**PBANKA_0414600, 40S ribosomal protein S15A, putative, Plasmodium berghei**

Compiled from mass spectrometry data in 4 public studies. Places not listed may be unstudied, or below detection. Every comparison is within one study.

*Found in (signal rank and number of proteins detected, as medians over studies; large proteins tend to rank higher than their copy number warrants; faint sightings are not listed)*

- zygotes  rank 280 of 1200 (1 study)
- schizonts  rank 390 of 1800 (1 study)
- salivary gland (Anopheles gambiae with Plasmodium berghei)  rank 1300 of 3000 (1 study)

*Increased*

- salivary glands of adult female Anopheles gambiae mosquitoes; Plasmodium berghei infection vs uninfected: quantified only in P. berghei infected (n=3)

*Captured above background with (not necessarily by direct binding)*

- anti-RFP pull-downs from Plasmodium berghei ANKA gametocytes; mCherry-PP1c pull-down vs wild-type control pull-down: 2.3-fold (n=5)
- anti-RFP pull-downs from Plasmodium berghei ANKA schizonts; mCherry-PP1c pull-down vs wild-type control pull-down: 2.6-fold (n=5)